== LOC100500096 (Glutaredoxin-dependent peroxiredoxin), Glycine max ==

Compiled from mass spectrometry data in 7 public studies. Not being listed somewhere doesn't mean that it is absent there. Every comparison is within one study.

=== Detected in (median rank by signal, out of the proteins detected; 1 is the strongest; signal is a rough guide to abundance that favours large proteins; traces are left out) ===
• leaf	no. 260 of 4500 (2 studies, 180 to 340)
• alternative protein food	no. 700 of 4300 (1 study)
• tofu	no. 430 of 1300 (1 study)
• miso (microbial community with Glycine max)	no. 500 of 1200 (1 study)
• radicle	no. 1100 of 3100 (1 study)
• leaf (Glycine max with Tetranychus urticae)	no. 580 of 840 (1 study)
• tempeh (microbial community with Glycine max)	no. 670 of 1100 (1 study)
• root	no. 1500 of 5500 (1 study)